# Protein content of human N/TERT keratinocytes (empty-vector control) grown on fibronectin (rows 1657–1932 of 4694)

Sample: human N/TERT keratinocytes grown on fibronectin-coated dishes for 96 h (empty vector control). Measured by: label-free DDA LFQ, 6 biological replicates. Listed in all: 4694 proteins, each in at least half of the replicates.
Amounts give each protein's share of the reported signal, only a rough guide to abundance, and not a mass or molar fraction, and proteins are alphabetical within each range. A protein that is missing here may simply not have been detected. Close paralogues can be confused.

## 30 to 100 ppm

* AASDHPPT
* ABCD3
* ABHD14B
* ACAA1
* ACY1
* ADI1
* ADRM1
* AGK
* AHCYL1
* ALCAM
* APOBEC3C
* ARF5
* ARF6
* ARFGEF1
* ARL8B
* ARMT1
* ASCC2
* ASL
* ASPH
* ATAD1
* ATG3
* ATP2B1
* ATP5F1D
* ATP6V0D1
* ATP6V1C1
* ATP6V1H
* BAIAP2
* BCAS2
* BCAT1
* BMS1
* BOP1
* BYSL
* CAMK2D
* CASP1
* CBX5
* CCDC6
* CDCP1
* CDH1
* CHCHD2/CHCHD2P9
* CHCHD3
* CISD1
* CISD2
* CLASP1
* CLNS1A
* CLPP
* CLPX
* COASY
* COX17
* COX6A1
* COX7A2
* CSNK2A2
* CSTF2
* CTSA
* CUL4B
* DCTN3
* DDX20
* DDX23
* DDX47
* DDX60
* DHX16
* DHX29
* DHX30
* DNAAF5
* DNAJC9
* DSG2
* EIF2B2
* EIF2B3
* EIF2B5
* EIF4A2
* EMD
* ENAH
* ENOPH1
* EPB41L2
* ERC1
* EXOC4
* F3
* FAHD2A/FAHD2B
* FAM3C
* FAM98A
* FAM98B
* FKBP8
* FKBP9
* FRYL
* GAR1
* GCLC
* GFUS
* GGCT
* GLOD4
* GLUL
* GMFB
* GNG5
* GNS
* GOLGA2
* GOLGA4
* GSK3B
* H2AC21
* HDAC2
* HELZ2
* HP1BP3
* IFIT5
* IFITM3/IFITM1/IFITM2
* IMUP
* ITPK1
* LAMP2
* LAMTOR1
* LARP4
* LIMS1
* LRRC40
* LSM4
* LSM8
* M0QYT0 – RRM domain-containing protein
* M6PR
* MAGOH
* MAPK14
* MAVS
* MIA3
* MIX23
* MMP14
* MOB1A/MOB1B
* MPST
* MRE11
* MRPL11
* MRPL39
* MRPL4
* MRPL44
* MRPL45
* MRPS27
* MRPS7
* MRPS9
* MSH2
* MVK
* MX2
* MYCBP
* MYG1
* NAPRT
* NCAPH
* NDUFA10
* NDUFA4
* NDUFA5
* NDUFA8
* NDUFA9
* NDUFAF2
* NDUFB10
* NDUFB5
* NDUFV1
* NEDD8
* NEDD8-MDP1
* NHLRC2
* NIFK
* NIP7
* NIPSNAP1
* NIT1
* NMD3
* NNT
* NOC2L
* NSF
* NT5C2
* NUBP2
* NUP107
* NUP214
* NUP37
* NUP50
* NUP85
* OSBPL3
* PABPN1
* PAIP1
* PARP14
* PARP4
* PARVA
* PCYT1A
* PDE12
* PDXDC1
* PI4K2A
* PIN1
* PIP4K2C
* PKP2
* PLBD2
* PLS1
* POLR1C
* POLR2A
* PPFIBP1
* PPIH
* PPIL1
* PPME1
* PPP1R18
* PPP3R1
* PPP4C
* PPT1
* PRCP
* PRKAG1
* PRKCI
* PRPSAP2
* PRRC2A
* PSMB8
* PSMD9
* PSPH
* PTCD1
* PTGES2
* PTK7
* PWP2
* PYCR2
* RAB11FIP1
* RAI14
* RANBP3
* RAVER1
* RBM12
* RBM25
* RDH11
* RETSAT
* REXO2
* RFC2
* RFC3
* RFC5
* RHOG
* RPA3
* RPE
* RTCA
* SAMD9
* SAP18
* SCAMP1
* SEC24B
* SEC61B
* SEH1L
* SERPINB1
* SERPINB8
* SH3GLB1
* SHTN1
* SKIC2
* SLC30A1
* SLIRP
* SMAP
* SMARCC1
* SMARCC2
* SNAP23
* SRSF5
* SSBP1
* STAMBP
* STK4
* SUMO3
* SYMPK
* TACSTD2
* TBCE
* TFAM
* THOC2
* TIPRL
* TMEM33
* TNPO2
* TOMM22
* TOP2B
* TPBG
* TPP1
* TRIP12
* TRNT1
* TSFM
* TSNAX
* TSPO
* UBA5
* UBE2D2/UBE2D3
* UBE2O
* UBXN1
* UCK2
* UFD1
* UQCRQ
* UTP14A
* UTP20
* VAV2
* VPS28
* VRK1
* WDR11
* WDR75
* WDR82
* YME1L1
* YTHDF3
* ZC3H15
* ZNF326
* ZW10